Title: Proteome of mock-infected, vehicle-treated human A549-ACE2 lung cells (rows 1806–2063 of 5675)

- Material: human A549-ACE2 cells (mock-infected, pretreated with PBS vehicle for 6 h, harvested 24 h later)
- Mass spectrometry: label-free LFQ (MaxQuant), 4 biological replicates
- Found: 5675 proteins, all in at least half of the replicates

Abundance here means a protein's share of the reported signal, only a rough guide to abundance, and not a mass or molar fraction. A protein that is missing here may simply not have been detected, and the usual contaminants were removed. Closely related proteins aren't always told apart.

rank	gene_name	share (ppm)
1806	WBP2	84
1807	PI4K2A	84
1808	NCBP1	84
1809	LAMB1	84
1810	SBDS	84
1811	CPSF7	84
1812	THOP1	84
1813	BRD4	84
1814	PDCD11	83
1815	SNAP29	83
1816	UBXN1	83
1817	ROCK2	83
1818	DHCR7	83
1819	ARPC1A	83
1820	ATP6V0D1	83
1821	HSDL2	83
1822	ATAD3A/ATAD3B	83
1823	ARF6	83
1824	RLIG1	83
1825	TIAL1	83
1826	NPC1	83
1827	RAB8A	83
1828	SRSF11	83
1829	LLGL1	83
1830	ADI1	83
1831	MAGED2	83
1832	SUPT5H	83
1833	ABI1	82
1834	COA6	82
1835	MRPS11	82
1836	EIF4E2	82
1837	UBE2O	82
1838	GABARAPL2	82
1839	CLIP1	82
1840	HCCS	82
1841	RAD50	82
1842	MAP7	82
1843	MCU	82
1844	PVR	82
1845	C8orf33	82
1846	SON	82
1847	PRKACA	82
1848	NR0B1	82
1849	MT-CO3	82
1850	CAPN7	82
1851	CAP2	82
1852	CNN2	82
1853	GDI1	82
1854	SMARCC2	82
1855	GOLGA4	81
1856	ARHGEF16	81
1857	CA8	81
1858	NUDCD2	81
1859	RPRD1B	81
1860	ATP5MF	81
1861	GOLGA3	81
1862	FDFT1	81
1863	FN3KRP	81
1864	GALM	81
1865	NOP53	81
1866	COPS6	81
1867	DCBLD2	81
1868	GCC2	81
1869	UBQLN2	80
1870	SH3BGRL	80
1871	DERL1	80
1872	PMVK	80
1873	CYP24A1	80
1874	SNW1	80
1875	PARN	80
1876	HMCN1	80
1877	CELF1	80
1878	SPCS1	80
1879	UBA6	80
1880	TXN2	80
1881	TOLLIP	80
1882	NOMO2/NOMO3	80
1883	PRKRA	80
1884	TYMS	79
1885	PTK2	79
1886	RPF2	79
1887	CD2AP	79
1888	SCARB1	79
1889	HSP90AB4P	79
1890	RNPS1	79
1891	MRPS16	79
1892	UROD	79
1893	RAE1	79
1894	WASHC2C	79
1895	POLR2B	79
1896	PPP6R3	79
1897	DLAT	79
1898	PDS5B	79
1899	CLN6	79
1900	CRIP2	79
1901	SLC25A13	79
1902	OCIAD2	79
1903	TXLNA	79
1904	GBF1	79
1905	NUP155	79
1906	HGH1	79
1907	TTC1	79
1908	NUCB2	79
1909	WDR55	79
1910	CBX1	78
1911	UCHL5	78
1912	STUB1	78
1913	HSD17B11	78
1914	CHAF1B	78
1915	LARP4	78
1916	FN1	78
1917	HAGH	78
1918	ARHGEF1	78
1919	RFC3	78
1920	NUP43	78
1921	LAMA5	78
1922	MRPL37	77
1923	PPP1R10	77
1924	CTBP1	77
1925	AP1B1	77
1926	MTUS1	77
1927	CSTF2	77
1928	CCDC6	77
1929	ARL1	77
1930	SPC24	77
1931	MRPL19	77
1932	PCCB	77
1933	GNL3	77
1934	EDEM3	77
1935	SNRPF	77
1936	ARHGAP18	77
1937	RSU1	77
1938	EDC4	77
1939	NDUFA12	77
1940	WDR5	77
1941	PPP4C	77
1942	UBE2V2	76
1943	TUBG1/TUBG2	76
1944	SEC16A	76
1945	DCTN3	76
1946	IMPA1	76
1947	TNS1	76
1948	GEMIN5	76
1949	RO60	76
1950	COPZ1	76
1951	SH3KBP1	76
1952	CHMP1B	76
1953	KRT19	76
1954	SPCS3	76
1955	CAT	75
1956	ABLIM1	75
1957	HDDC2	75
1958	SMAD3	75
1959	GIT1	75
1960	BPNT1	75
1961	IREB2	75
1962	TBC1D9B	75
1963	GPS1	75
1964	MAP2K4	75
1965	IL6ST	75
1966	EEF1E1	75
1967	NRP1	75
1968	CYB5R4	75
1969	STRN3	74
1970	TMEM11	74
1971	GYG1	74
1972	NTPCR	74
1973	NOP16	74
1974	RAB18	74
1975	NUBP1	74
1976	AGK	74
1977	PTGES	74
1978	SPATS2L	74
1979	PDCL3	74
1980	RNF213	74
1981	MYO18A	74
1982	DOCK10	74
1983	DERA	74
1984	CYP51A1	74
1985	PNO1	74
1986	MLPH	74
1987	SQLE	74
1988	PAPSS2	74
1989	IRGQ	74
1990	ZFR	74
1991	MKI67	74
1992	POLR2E	73
1993	ALDH16A1	73
1994	TTLL12	73
1995	MCCC2	73
1996	CARM1	73
1997	UBL5	73
1998	NPC2	73
1999	COMMD8	73
2000	TRMT6	73
2001	SLC25A10	73
2002	BACC1	73
2003	P4HA1	73
2004	PRPF40A	73
2005	ACOT13	73
2006	EXOSC10	73
2007	CD9	73
2008	STT3A	73
2009	IGF2BP3	73
2010	NUMB	72
2011	RRM2	72
2012	ARL6IP4	72
2013	PWP1	72
2014	ECPAS	72
2015	NDUFA9	72
2016	SLC25A24	72
2017	TSNAX	72
2018	FAHD1	72
2019	ACAA1	72
2020	STAMBP	72
2021	EIF4A2	72
2022	NT5DC1	72
2023	DFFA	72
2024	RELA	72
2025	MYO1E	72
2026	OSBP	72
2027	CDC27	71
2028	MAGT1	71
2029	NUDCD1	71
2030	CHMP2A	71
2031	COPS4	71
2032	ATP6V1G1	71
2033	UBE2T	71
2034	TCERG1	71
2035	PC	71
2036	UTP20	71
2037	VPS4B	71
2038	ATAD1	71
2039	GGCT	71
2040	SORD	71
2041	TSPAN14	71
2042	SORBS3	71
2043	PRMT3	71
2044	ZC3H15	71
2045	MRPS23	71
2046	APLP2	70
2047	EIF2B2	70
2048	NDUFA3	70
2049	TSR1	70
2050	LAMTOR3	70
2051	SERPINE1	70
2052	LDLR	70
2053	EXOSC6	70
2054	NOP9	70
2055	MRPL15	70
2056	HBS1L	70
2057	SCCPDH	70
2058	YLPM1	70
2059	PYCR3	70
2060	UTRN	70
2061	RRP7A	70
2062	MRPS6	70
2063	UBLCP1	69